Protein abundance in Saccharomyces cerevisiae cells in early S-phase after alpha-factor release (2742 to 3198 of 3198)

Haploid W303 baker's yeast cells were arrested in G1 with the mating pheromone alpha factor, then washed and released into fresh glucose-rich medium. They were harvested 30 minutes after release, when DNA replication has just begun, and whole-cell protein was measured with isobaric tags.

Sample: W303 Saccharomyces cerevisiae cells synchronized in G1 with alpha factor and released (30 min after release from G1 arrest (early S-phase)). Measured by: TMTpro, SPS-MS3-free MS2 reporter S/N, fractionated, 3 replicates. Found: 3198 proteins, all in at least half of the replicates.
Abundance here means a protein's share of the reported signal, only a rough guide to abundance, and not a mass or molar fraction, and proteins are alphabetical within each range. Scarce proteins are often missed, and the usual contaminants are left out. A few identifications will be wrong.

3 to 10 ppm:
mRNA cap guanine-N(7) methyltransferase (ABD1)
Assembly chaperone of RPL4 (ACL4)
Protein AFR1 (AFR1)
Iron-regulated transcriptional activator AFT1 (AFT1)
Altered inheritance of mitochondria protein 18, mitochondrial (AIM18)
Altered inheritance of mitochondria protein 19, mitochondrial (AIM19)
Altered inheritance of mitochondria protein 36, mitochondrial (AIM36)
Altered inheritance of mitochondria protein 6 (AIM6)
Aldehyde dehydrogenase [NAD(P)+] 1 (ALD2)
Lysophospholipid acyltransferase (ALE1)
Peroxisomal adenine nucleotide transporter 1 (ANT1)
AP-2 complex subunit beta (APL1)
AP-1 complex subunit beta-1 (APL2)
AP-3 complex subunit beta (APL6)
AP-1 complex subunit mu-1-I (APM1)
AP-3 complex subunit mu (APM3)
Phosphatidate phosphatase APP1 (APP1)
Ornithine carbamoyltransferase (ARG3)
Arginine metabolism regulation protein I (ARG80)
Probable NADPH:adrenodoxin oxidoreductase, mitochondrial (ARH1)
L-asparaginase 2-2 (ASP3-2)
Serine/threonine-protein kinase ATG1 (ATG1)
Iron-sulfur clusters transporter ATM1, mitochondrial (ATM1)
Spindle pole component BBP1 (BBP1)
Protein BCP1 (BCP1)
Mitochondrial chaperone BCS1 (BCS1)
Bromodomain-containing factor 1 (BDF1)
(R,R)-butanediol dehydrogenase (BDH1)
Trafficking protein particle complex subunit BET3 (BET3)
Kynurenine 3-monooxygenase (BNA4)
Kynurenine formamidase (BNA7)
Nucleus export protein BRL1 (BRL1)
Bud site selection protein 22 (BUD22)
18S rRNA (guanine(1575)-N(7))-methyltransferase (BUD23)
Bud site selection protein 6 (BUD6)
Transcription factor BYE1 (BYE1)
Dephospho-CoA kinase CAB5 (CAB5)
AP-1-like transcription factor YAP2 (CAD1)
Assembly factor CBP4 (CBP4)
Calcium-channel protein CCH1 (CCH1)
Cell division control protein 24 (CDC24)
3-oxoacyl-[acyl-carrier-protein] synthase homolog (CEM1)
Cytoplasmic export protein 1 (CEX1)
Cleavage factor two protein 2 (CFT2)
CDP-diacylglycerol--serine O-phosphatidyltransferase (CHO1)
Phosphatidylethanolamine N-methyltransferase (CHO2)
Citrate synthase 3, mitochondrial (CIT3)
Calcium/calmodulin-dependent protein kinase I (CMK1)
Serine/threonine-protein phosphatase 2B catalytic subunit A1 (CNA1)
Inner kinetochore subunit CNN1 (CNN1)
Conserved oligomeric Golgi complex subunit 2 (COG2)
Conserved oligomeric Golgi complex subunit 8 (COG8)
Vacuolar zinc transporter COT1 (COT1)
Cytochrome c oxidase subunit 1 (COX1)
Cytochrome c oxidase-assembly factor COX23, mitochondrial (COX23)
Calcium permeable stress-gated cation channel 1 (CSC1)
Mannosyl phosphorylinositol ceramide synthase regulatory protein CSG2 (CSG2)
2-acyl-1-lysophosphatidylinositol acyltransferase (CST26)
DNA polymerase alpha-binding protein (CTF4)
mRNA decay factor CTH1 (CTH1)
Histone deacetylase complex subunit CTI6 (CTI6)
Polynucleotide 5'-triphosphatase CTL1 (CTL1)
Cell wall protein CWP2 (CWP2)
ATP-dependent RNA helicase DBP7 (DBP7)
Broad-range acid phosphatase DET1 (DET1)
E3 ubiquitin-protein ligase DMA1 (DMA1)
Phospholipid-transporting ATPase DNF1 (DNF1)
Phospholipid-transporting ATPase DNF2 (DNF2)
Anaphase-promoting complex subunit DOC1 (DOC1)
2-(3-amino-3-carboxypropyl)histidine synthase subunit 1 (DPH1)
Diphthine--ammonia ligase (DPH6)
Protein transport protein DSL1 (DSL1)
Glutathione S-transferase omega-like 2 (ECM4)
Elongator complex protein 6 (ELP6)
Early meiotic induction protein 1 (EMI1)
ER-localized J domain-containing protein 5 (ERJ5)
Protein ERP3 (ERP3)
Exocyst complex component EXO70 (EXO70)
ATP-dependent RNA helicase FAL1 (FAL1)
5-formyltetrahydrofolate cyclo-ligase (FAU1)
Fructose-2,6-bisphosphatase (FBP26)
Low-affinity Fe(2+) transport protein (FET4)
Protein FMP27, mitochondrial (FMP27)
Methionyl-tRNA formyltransferase, mitochondrial (FMT1)
Flippase kinase 1 (FPK1)
Putative Xaa-Pro aminopeptidase FRA1 (FRA1)
Silencing boundary-establishment protein FUB1 (FUB1)
Glutamate decarboxylase (GAD1)
Translation initiation factor eIF2B subunit gamma (GCD1)
Histone acetyltransferase GCN5 (GCN5)
Glycogen debranching enzyme (GDB1)
Divalent cation/proton antiporter GDT1 (GDT1)
Genetic interactor of prohibitin 7, mitochondrial (GEP7)
Golgi to ER traffic protein 1 (GET1)
Glycerol-3-phosphate O-acyltransferase 2 (GPT2)
Glycogen [starch] synthase isoform 1 (GSY1)
GTP-binding protein GTR2 (GTR2)
Halotolerance protein HAL1 (HAL1)
Transcriptional activator HAP4 (HAP4)
Transcriptional activator HAP5 (HAP5)
Uroporphyrinogen-III synthase (HEM4)
HMG2-induced ER-remodeling protein 1 (HER1)
HAT1-interacting factor 1 (HIF1)
ATP-dependent DNA helicase HMI1, mitochondrial (HMI1)
Heme-binding protein HMX1 (HMX1)
Protein HOR7 (HOR7)
RING-box protein HRT1 (HRT1)
SVP1-like protein 2 (HSV2)
Increased copper sensitivity protein 2 (ICS2)
Translation initiation factor IF-2, mitochondrial (IFM1)
Vacuolar membrane-associated protein IML1 (IML1)
Mitochondrial inner membrane protease subunit 2 (IMP2)
Inner membrane assembly complex subunit 17 (INA17)
Inositol monophosphatase 1 (INM1)
Polyphosphatidylinositol phosphatase INP53 (INP53)
ISWI one complex protein 2 (IOC2)
Pre-rRNA-processing protein IPI1 (IPI1)
Uncharacterized protein IRC8 (IRC8)
Vacuolar protein sorting-associated protein IST1 (IST1)
Uncharacterized protein JIP4 (JIP4)
WD repeat-containing protein JIP5 (JIP5)
Protein JLP2 (JLP2)
Importin subunit beta-2 (KAP104)
Importin beta-like protein KAP122 (KAP122)
Kexin (KEX2)
Serine/threonine-protein kinase KIN4 (KIN4)
Killer toxin-resistance protein 5 (KRE5)
Diphthamide biosynthesis protein 3 (KTI11)
Protein LAS1 (LAS1)
Sphingoid long chain base kinase 5 (LCB5)
PX domain-containing protein LEC1 (LEC1)
Ceramide synthase subunit LIP1 (LIP1)
Lysophosphatidic acid:oleoyl-CoA acyltransferase 1 (LOA1)
Lysine-specific permease (LYP1)
Mitotic spindle checkpoint component MAD2 (MAD2)
Repressor of RNA polymerase III transcription MAF1 (MAF1)
Protein MAM3 (MAM3)
Minichromosome maintenance protein 5 (MCM5)
Mitochondrial distribution and morphology protein 36 (MDM36)
GTPase-activating protein GYP2 (MDR1)
Mitochondrial division protein 1 (MDV1)
DNA repair/transcription protein MET18/MMS19 (MET18)
Monoacylglycerol lipase (MGL2)
MAP-homologous protein 1 (MHP1)
Mitochondrial intermembrane space cysteine motif-containing protein MIX17 (MIX17)
Protein MLP2 (MLP2)
E3 SUMO-protein ligase MMS21 (MMS21)
Probable alpha-1,6-mannosyltransferase MNN10 (MNN10)
Nuclear import protein MOG1 (MOG1)
Spindle pole body assembly component MPS3 (MPS3)
rRNA methyltransferase 1, mitochondrial (MRM1)
MIOREX complex component 1 (MRX1)
MIOREX complex component 12 (MRX12)
MIOREX complex component 6 (MRX6)
MIOREX complex component 7 (MRX7)
MIOREX complex component 8 (MRX8)
U2 small nuclear ribonucleoprotein B'' (MSL1)
Outer mitochondrial transmembrane helix translocase (MSP1)
Mitochondrial translation optimization protein 1 (MTO1)
Protein MUK1 (MUK1)
Sorting nexin MVP1 (MVP1)
RNA-binding protein NAB6 (NAB6)
ATP-dependent helicase NAM7 (NAM7)
Cytosolic Fe-S cluster assembly factor NAR1 (NAR1)
Na(+)/H(+) antiporter (NHA1)
Nucleoporin NIC96 (NIC96)
Deaminated glutathione amidase (NIT2)
Nonsense-mediated mRNA decay protein 2 (NMD2)
Ectonucleotide pyrophosphatase/phosphodiesterase 1 (NPP1)
Transcriptional regulator NRG1 (NRG1)
Nicotinamide riboside kinase (NRK1)
Non-structural maintenance of chromosome element 4 (NSE4)
Nucleoporin NUP120 (NUP120)
Nucleoporin NUP170 (NUP170)
Nucleoporin NUP188 (NUP188)
Nucleoporin NUP192 (NUP192)
Nucleoporin NUP84 (NUP84)
Inner kinetochore subunit OKP1 (OKP1)
Mitochondrial outer membrane protein OM14 (OM14)
Dolichyl-diphosphooligosaccharide--protein glycosyltransferase subunit OST2 (OST2)
NADPH dehydrogenase 3 (OYE3)
Protein PBN1 (PBN1)
Phosphoenolpyruvate carboxykinase (ATP) (PCK1)
Phosphatidylinositol transfer protein PDR17 (PDR17)
Peroxisomal targeting signal receptor (PEX5)
Vacuolar membrane protease (PFF1)
Phosphate system positive regulatory protein PHO81 (PHO81)
Phosphatidylinositol 4-kinase PIK1 (PIK1)
[PSI+] induction protein 2 (PIN2)
Serine/threonine-protein kinase PKH2 (PKH2)
Lysophospholipase 3 (PLB3)
Phosducin-like protein 1 (PLP1)
Calcium-transporting ATPase 2 (PMC1)
Nucleoporin POM152 (POM152)
Poly(A) ribonuclease POP2 (POP2)
RNases MRP/P 32.9 kDa subunit (POP4)
Ribonucleases P/MRP protein subunit POP8 (POP8)
DNA primase small subunit (PRI1)
Plasma membrane fusion protein PRM1 (PRM1)
Pre-mRNA-splicing factor 18 (PRP18)
Pre-mRNA-processing factor 19 (PRP19)
Pre-mRNA-splicing factor PRP21 (PRP21)
Pre-mRNA-splicing factor PRP46 (PRP46)
Ribose-phosphate pyrophosphokinase 2 (PRS2)
Serine/threonine-protein phosphatase 4 regulatory subunit 3 (PSY2)
Protein phosphatase 2C homolog 4 (PTC4)
mRNA-binding protein PUF2 (PUF2)
Transcription factor IIIA (PZF1)
Glutamine-dependent NAD(+) synthetase (QNS1)
General transcription and DNA repair factor IIH helicase subunit XPD/RAD3 (RAD3)
Protein farnesyltransferase/geranylgeranyltransferase type-1 subunit alpha (RAM2)
Bud site selection protein RAX1 (RAX1)
Rhomboid-type serine protease 2 (RBD2)
Protein RCR1 (RCR1)
DNA repair and recombination protein RDH54 (RDH54)
Rho-type GTPase-activating protein 2 (RGA2)
RHO GTPase-activating protein RGD1 (RGD1)
Rho-GTPase-activating protein RGD2 (RGD2)
pH-response transcription factor pacC/RIM101 (RIM101)
Serine/threonine-protein kinase RIM11/MSD1 (RIM11)
Serine/threonine-protein kinase RIM15 (RIM15)
Sporulation protein RMD8 (RMD8)
Ribonuclease 3 (RNT1)
Protein ROD1 (ROD1)
ATP-dependent RNA helicase ROK1 (ROK1)
DNA-directed RNA polymerase III subunit RPC6 (RPC34)
DNA-directed RNA polymerase III subunit RPC3 (RPC82)
26S proteasome regulatory subunit RPN14 (RPN14)
Ribosome quality control complex subunit 1 (RQC1)
Serine/threonine-protein phosphatase 2A activator 1 (RRD1)
Required for respiratory growth protein 8, mitochondrial (RRG8)
Exosome complex component RRP40 (RRP40)
Exosome complex component RRP42 (RRP42)
Chromatin structure-remodeling complex subunit RSC4 (RSC4)
Chromatin structure-remodeling complex protein RSC58 (RSC58)
Chromatin structure-remodeling complex subunit RSC9 (RSC9)
Small ribosomal subunit protein uS10m (RSM10)
Ras-related protein RSR1 (RSR1)
UBA domain-containing protein RUP1 (RUP1)
SCF-associated factor 1 (SAF1)
Sorting assembly machinery 35 kDa subunit (SAM35)
SIT4-associating protein SAP185 (SAP185)
Serine/threonine-protein kinase HAL4/SAT4 (SAT4)
Suppressor of disruption of TFIIS (SDT1)
Guanine nucleotide-exchange factor SEC12 (SEC12)
Exocyst complex component SEC5 (SEC5)
Chromatin structure-remodeling complex subunit SFH1 (SFH1)
Protein transport protein SFT2 (SFT2)
SWI5-dependent HO expression protein 4 (SHE4)
Cytochrome oxidase assembly protein SHY1 (SHY1)
Protein SIP5 (SIP5)
E3 SUMO-protein ligase SIZ1 (SIZ1)
Phosphatidylinositol 4,5-bisphosphate-binding protein SLM1 (SLM1)
Asparagine--tRNA ligase, mitochondrial (SLM5)
Osmosensing histidine protein kinase SLN1 (SLN1)
Structural maintenance of chromosomes protein 1 (SMC1)
Structural maintenance of chromosomes protein 2 (SMC2)
Iron transporter SMF3 (SMF3)
SRP-independent targeting protein 1 (SND1)
Carbon catabolite-derepressing protein kinase (SNF1)
SWI/SNF chromatin-remodeling complex subunit SNF5 (SNF5)
Biogenesis of lysosome-related organelles complex 1 subunit SNN1 (SNN1)
U1 small nuclear ribonucleoprotein component SNU71 (SNU71)
Pyridoxal 5'-phosphate synthase subunit SNZ1 (SNZ1)
Spindle pole body component 110 (SPC110)
Ornithine decarboxylase (SPE1)
Spermine synthase SPE4 (SPE4)
Phospholipase D1 (SPO14)
Sporulation-regulated protein 3 (SPR3)
Signal recognition particle receptor subunit alpha homolog (SRP101)
Signal recognition particle receptor subunit beta (SRP102)
General transcription and DNA repair factor IIH helicase/translocase subunit XPB/SSL2 (SSL2)
Protein STE5 (STE5)
Zinc finger protein STP4 (STP4)
Phosphatidylinositol 4-kinase STT4 (STT4)
Sterol uptake protein 1 (SUT1)
Oxysterol-binding protein homolog 1 (SWH1)
Transcriptional factor SWI5 (SWI5)
Syntaxin-8 (SYN8)
Probable ATP-dependent kinase TDA10 (TDA10)
Probable transcription factor TDA9 (TDA9)
Transcription initiation factor IIE subunit alpha (TFA1)
Transcription factor tau 95 kDa subunit (TFC1)
Triacylglycerol lipase 3 (TGL3)
Thiamine pyrophosphokinase (THI80)
Type 2A phosphatase activator TIP41 (TIP41)
Vitamin B6 transporter TPN1 (TPN1)
Trafficking protein particle complex subunit 23 (TRS23)
3-ketodihydrosphingosine reductase TSC10 (TSC10)
tRNA wybutosine-synthesizing protein 3 (TYW3)
Ubiquitin carboxyl-terminal hydrolase 14 (UBP14)
UBX domain-containing protein 2 (UBX2)
Ubiquitin fusion degradation protein 4 (UFD4)
Mitochondrial fusion and transport protein UGO1 (UGO1)
ULP1-interacting protein 4 (UIP4)
Uracil-DNA glycosylase (UNG1)
Sterol uptake control protein 2 (UPC2)
Transcriptional regulator URE2 (URE2)
Ubiquitin-related modifier 1 (URM1)
U3 small nucleolar RNA-associated protein 13 (UTP13)
U3 small nucleolar RNA-associated protein 5 (UTP5)
U3 small nucleolar RNA-associated protein 8 (UTP8)
Protein virilizer (VIR1)
Vacuolar protein sorting-associated protein 55 (VPS55)
Vacuolar protein sorting-associated protein 9 (VPS9)
Xylulose kinase (XKS1)
Uncharacterized protein YBL086C (YBL086C)
Uncharacterized protein YBR126W-A (YBR126W-A)
Uncharacterized protein YBR225W (YBR225W)
5'-deoxynucleotidase YBR242W (YBR242W)
Uncharacterized protein YBR255C-A (YBR255C-A)
Uncharacterized protein YCR043C (YCR043C)
IMPACT family member YDL177C (YDL177C)
Uncharacterized protein YDR524C-B (YDR524C-B)
5'-deoxynucleotidase YGK1 (YGK1)
Uncharacterized protein YGR111W (YGR111W)
Uncharacterized protein YGR237C (YGR237C)
Uncharacterized protein YGR266W (YGR266W)
U1 small nuclear ribonucleoprotein C (YHC1)
Uncharacterized transporter YHL008C (YHL008C)
PUP1 protein homolog (YIL077C)
Protein YIP4 (YIP4)
Putative acetyltransferase YJL218W (YJL218W)
Free methionine-R-sulfoxide reductase (YKL069W)
CRAL-TRIO domain-containing protein YKL091C (YKL091C)
Probable intramembrane protease YKL100C (YKL100C)
Obg-like ATPase homolog (YLF2)
Putative glutamine amidotransferase YLR126C (YLR126C)
Uncharacterized protein YLR460C (YLR460C)
Uncharacterized protein YML119W (YML119W)
Uncharacterized endoplasmic reticulum membrane protein YMR122W-A (YMR122W-A)
Putative methyltransferase YMR310C (YMR310C)
Vacuolar membrane protein YNL058C (YNL058C)
Hydrophilin YNL190W (YNL190W)
Uncharacterized protein YNL195C (YNL195C)
Probable phospholipase YOR022C, mitochondrial (YOR022C)
dTTP/UTP pyrophosphatase (YOR111W)
Uncharacterized protein YOR385W (YOR385W)
Uncharacterized protein YPL067C (YPL067C)
Uncharacterized protein YPL245W (YPL245W)
Cargo-transport protein YPP1 (YPP1)
Aspartic proteinase yapsin-6 (YPS6)
Y' element ATP-dependent helicase protein 1 copy 7 (YRF1-7)
UPF0744 protein YSC83 (YSC83)

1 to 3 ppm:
GTP:AMP phosphotransferase, mitochondrial (ADK2)
Arrestin-related trafficking adapter 6 (ALY1)
Uncharacterized protein ANR2 (ANR2)
J domain-containing protein APJ1 (APJ1)
AP-1 complex subunit gamma-1 (APL4)
Adenine phosphoribosyltransferase 2 (APT2)
Actin-related protein 5 (ARP5)
Putative lipase ATG15 (ATG15)
ATPase synthesis protein 25, mitochondrial (ATP25)
Bromodomain-containing factor 2 (BDF2)
Biogenesis of lysosome-related organelles complex 1 subunit BLS1 (BLS1)
Inhibitory regulator protein BUD2/CLA2 (BUD2)
EKC/KEOPS complex subunit BUD32 (BUD32)
CCA tRNA nucleotidyltransferase, mitochondrial (CCA1)
Covalently-linked cell wall protein 12 (CCW12)
Tyrosine-protein phosphatase CDC14 (CDC14)
Conserved oligomeric Golgi complex subunit 7 (COG7)
Atypical kinase COQ8, mitochondrial (COQ8)
Protein COS8 (COS8)
CTD kinase subunit gamma (CTK3)
Homeobox protein CUP9 (CUP9)
Kinetochore-associated protein DSN1 (DSN1)
Probable di- and tripeptidase DUG2 (DUG2)
Extender of the chronological lifespan protein 1 (ECL1)
Putative ATP-dependent RNA helicase ECM32 (ECM32)
Protein ERP5 (ERP5)
Factor arrest protein 3 (FAR3)
Calcium-binding protein NCS-1 (FRQ1)
NAD-specific glutamate dehydrogenase (GDH2)
Genetic interactor of prohibitins 3, mitochondrial (GEP3)
Glutamate--cysteine ligase (GSH1)
Glycogen [starch] synthase isoform 2 (GSY2)
Glycerol-3-phosphate dehydrogenase, mitochondrial (GUT2)
Histidine protein methyltransferase 1 (HPM1)
THO complex subunit HPR1 (HPR1)
Low-affinity glucose transporter HXT1 (HXT1)
Intermediate cleaving peptidase 55 (ICP55)
ISWI one complex protein 4 (IOC4)
Proteasome chaperone 3 (IRC25)
ISWI chromatin-remodeling complex ATPase ISW2 (ISW2)
Probable serine/threonine-protein kinase KKQ8 (KKQ8)
AP-1 accessory protein LAA1 (LAA1)
Lipid droplet organization protein LDO16 (LDO16)
LSM complex subunit LSM3 (LSM3)
N-alpha-acetyltransferase 38, NatC auxiliary subunit (MAK31)
Mating-type protein ALPHA2 (MATALPHA2)
Malonyl CoA-acyl carrier protein transacylase, mitochondrial (MCT1)
Uroporphyrinogen-III C-methyltransferase (MET1)
Methylenetetrahydrofolate reductase 1 (MET12)
Probable lipase MIL1 (MIL1)
DNA polymerase gamma (MIP1)
RNA-binding protein MRN1 (MRN1)
MIOREX complex component 5 (MRX5)
G1-specific transcription factors activator MSA1 (MSA1)
Threonine--tRNA ligase, mitochondrial (MST1)
Multicopy suppressor of SEC21 protein 27 (MST27)
mRNA transport regulator MTR10 (MTR10)
Protein NAM8 (NAM8)
Protein NIS1 (NIS1)
Nicotinamide/nicotinic acid mononucleotide adenylyltransferase 2 (NMA2)
Nitrogen permease reactivator protein (NPR1)
Lysophospholipase NTE1 (NTE1)
Nucleoporin NUP85 (NUP85)
Mediator of RNA polymerase II transcription subunit 5 (NUT1)
Origin recognition complex subunit 4 (ORC4)
Mitochondrial ornithine transporter 1 (ORT1)
Probable 2-methylcitrate dehydratase (PDH1)
Syntaxin PEP12 (PEP12)
E3 ubiquitin-protein ligase PEP5 (PEP5)
Peroxisomal membrane protein PMP27 (PEX11)
Peroxisomal biogenesis factor 3 (PEX3)
Peroxisomal targeting signal 2 receptor (PEX7)
6-phosphofructo-2-kinase 2 (PFK27)
Phosphatidylglycerol phospholipase C (PGC1)
DNA polymerase epsilon catalytic subunit A (POL2)
Protein phosphatase 2C homolog 3 (PTC3)
DNA repair protein RAD14 (RAD14)
25S rRNA (cytosine(2278)-C(5))-methyltransferase (RCM1)
Mediator of RNA polymerase II transcription subunit 14 (RGR1)
DNA damage-responsive transcriptional repressor RPH1 (RPH1)
RNA polymerase I-specific transcription initiation factor RRN9 (RRN9)
Suppressor of glycerol defect protein 1 (SGD1)
SWI5-dependent HO expression protein 2 (SHE2)
High osmolarity signaling protein SHO1 (SHO1)
SNF1 protein kinase subunit beta-2 (SIP2)
Inositol diphosphatase SIW14 (SIW14)
Protein SOK1 (SOK1)
ATP-dependent rRNA helicase SPB4 (SPB4)
Signal peptidase complex subunit 1 (SPC1)
Sporulation protein 24 (SPO24)
Protein SSH4 (SSH4)
SWR1-complex protein 7 (SWC7)
Synchronized import protein 1 (SYO1)
tRNA threonylcarbamoyladenosine dehydratase 1 (TCD1)
Transcription factor tau 91 kDa subunit (TFC6)
Triacylglycerol lipase 5 (TGL5)
Protein TOM71 (TOM71)
Transposon Ty2-LR1 Gag polyprotein (TY2A-LR1)
Ubiquitin-activating enzyme E1-like (UBA2)
Adenylyltransferase and sulfurtransferase UBA4 (UBA4)
Ubiquitin carboxyl-terminal hydrolase 7 (UBP7)
E4 ubiquitin-protein ligase UFD2 (UFD2)
V-type proton ATPase subunit c' (VMA11)
Uncharacterized RING finger protein YBR062C (YBR062C)
Uncharacterized mitochondrial carrier YFR045W (YFR045W)
Uncharacterized protein YGL108C (YGL108C)
Protein YIP5 (YIP5)
Uncharacterized protein YLR149C (YLR149C)
Uncharacterized protein YMR209C (YMR209C)
Vacuolar cation-transporting ATPase YPK9 (YPK9)
GTP-binding protein YPT11 (YPT11)
GTP-binding protein YPT6 (YPT6)
Ubiquitin carboxyl-terminal hydrolase YUH1 (YUH1)